== DG 18:1_22:5 ==

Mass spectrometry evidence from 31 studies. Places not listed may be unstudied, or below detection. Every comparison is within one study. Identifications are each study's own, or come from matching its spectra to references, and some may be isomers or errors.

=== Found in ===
- liver (Mus musculus) | 6 studies
- blood plasma (Homo sapiens) | 3 studies
- blood plasma (Mus musculus) | 3 studies
- liver tumor (Mus musculus) | 2 studies
- Abram cells (Canis lupus familiaris) | 1 study
- Angus cells (Canis lupus familiaris) | 1 study
- Bliley cells (Canis lupus familiaris) | 1 study
- CML6M cells (Canis lupus familiaris) | 1 study
- CMT12 cells (Canis lupus familiaris) | 1 study
- CMT27 cells (Canis lupus familiaris) | 1 study
- CTAC cells (Canis lupus familiaris) | 1 study
- Cindy-HSA cells (Canis lupus familiaris) | 1 study
- D17 cells (Canis lupus familiaris) | 1 study
- DH82 cells (Canis lupus familiaris) | 1 study
- Den-HSA cells (Canis lupus familiaris) | 1 study
- Gracie cells (Canis lupus familiaris) | 1 study
- HMPOS cells (Canis lupus familiaris) | 1 study
- Jones cells (Canis lupus familiaris) | 1 study
- Moresco cells (Canis lupus familiaris) | 1 study
- Nike cells (Canis lupus familiaris) | 1 study
- OS24 cells (Canis lupus familiaris) | 1 study
- OSA8 cells (Canis lupus familiaris) | 1 study
- PARKS cells (Canis lupus familiaris) | 1 study
- SB cells (Canis lupus familiaris) | 1 study
- STSA-1 cells (Canis lupus familiaris) | 1 study
- Tyler1 cells (Canis lupus familiaris) | 1 study
- Tyler2 cells (Canis lupus familiaris) | 1 study
- Yamane cells (Canis lupus familiaris) | 1 study
- whole body (Haemonchus contortus) | 1 study
- dried blood spots (Homo sapiens) | 1 study
- blood serum (Homo sapiens) | 1 study
- bone (Homo sapiens) | 1 study
- umbilical cord blood plasma (Homo sapiens) | 1 study
- MCF-7 cells (Homo sapiens) | 1 study
- T-47D cells (Homo sapiens) | 1 study
- A549 cells (Homo sapiens) | 1 study
- MIA PaCa-2 cells (Homo sapiens) | 1 study
- HT-1080 cells (Homo sapiens) | 1 study
- heart (Mus musculus) | 1 study
- adrenal gland (Mus musculus) | 1 study
- brown adipose tissue (Mus musculus) | 1 study
- kidney (Mus musculus) | 1 study
- skeletal muscle (Mus musculus) | 1 study
- small intestine (Mus musculus) | 1 study
- testis (Mus musculus) | 1 study
- white adipose tissue (Mus musculus) | 1 study
- bone marrow-derived macrophages (Mus musculus) | 1 study
- inguinal adipose tissue (Mus musculus) | 1 study
- perigonadal adipose tissue (Mus musculus) | 1 study
- lung (Mus musculus) | 1 study
- heart ventricle (Mus musculus) | 1 study
- CD8+ T cells (Mus musculus) | 1 study
- brain (Mus musculus) | 1 study
- white adipose tissue (Myotis lucifugus) | 1 study

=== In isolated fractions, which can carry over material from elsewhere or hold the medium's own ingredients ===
- SH-SY5Y cells, endolysosomes (Homo sapiens) | 1 study
- heart, mitochondria (Mus musculus) | 1 study
- skeletal muscle, mitochondria (Mus musculus) | 1 study
- kidney cortex, mitochondria (Rattus norvegicus) | 1 study

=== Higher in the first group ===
- blood plasma of adult male FVB/NJ mice | streptozotocin-induced diabetes (16 weeks) vs non-diabetic vehicle | 1.6× (n=6)
- serum from older men | diabetes vs non-diabetic controls | 1.7× (n=5)
- bone marrow-derived macrophages from male C57BL/6J mice | TLR3 ligand (48 h) vs untreated | 4× (n=4)
- bone marrow-derived macrophages from male C57BL/6J mice | TLR4 ligand (48 h) vs untreated | 4× (n=4)
- bone marrow-derived macrophages differentiated in culture from C57BL/6J mice | TLR3 ligand (24 h) vs untreated | 2.1× (n=4)
- bone marrow-derived macrophages differentiated in culture from C57BL/6J mice | TLR4 ligand (24 h) vs untreated | 2.1× (n=4)
- bone marrow-derived macrophages differentiated in culture from C57BL/6J mice | TLR9 ligand (24 h) vs untreated | 2.2× (n=4)
- bone marrow-derived macrophages from C57BL/6J mice | TLR3 ligand (48 h) vs untreated | 2.8× (n=4)
- bone marrow-derived macrophages from C57BL/6J mice | TLR4 ligand (48 h) vs untreated | 1.9× (n=4)
- bone marrow-derived macrophages from C57BL/6J mice | TLR7 ligand (48 h) vs untreated | 1.5× (n=4)
- bone marrow-derived macrophages from C57BL/6J mice | TLR9 ligand (48 h) vs untreated | 1.7× (n=4)
- bone marrow-derived macrophages from C57BL/6J mice, wild-type | TLR3 ligand vs untreated | 1.8× (n=4)
- bone marrow-derived macrophages from C57BL/6J mice, IFNAR knockout | TLR4 ligand plus interferon-gamma vs untreated, in IFNAR knockout cells | 1.5× (n=4)
- liver of 8-10 week old male C57BL/6J mice | Fads2 knockout vs wild type | 1.9× (n=3)
- liver of chow-fed mice | hepatocyte-specific Fitm2 knockout vs floxed control | 2× (n=5)

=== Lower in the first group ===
- human A549 lung cancer cells with doxycycline-inducible NRF2 shRNA and rescue construct | NRF2 Neh4,5 mutant vs luciferase construct, both with doxycycline | 1.8× (n=4)
- blood plasma of 26-week-old male mice | alkylglycerol diet vs standard chow, in dilated cardiomyopathy | 1.5× (n=8)
- bone marrow-derived macrophages from male C57BL/6J mice | acetylated LDL preload vs untreated | quantified only in untreated (n=4)
- activated OT-I CD8+ T cells from mice expanded in culture | phosphoethanolamine (1 day) vs control medium | 4.5× (n=5)
- activated OT-I CD8+ T cells from mice expanded in culture | phosphoethanolamine (3 days) vs control medium | 2.9× (n=5)
- activated OT-I CD8+ T cells from mice expanded in culture | phosphoethanolamine (5 days) vs control medium | 3.8× (n=5)
- ventricles of 26-week-old male mice | dilated cardiomyopathy vs non-transgenic, both on standard chow | 1.7× (n=7)
- testis of 8-10 week old male C57BL/6J mice | Fads2 knockout vs wild type | 11× (n=3)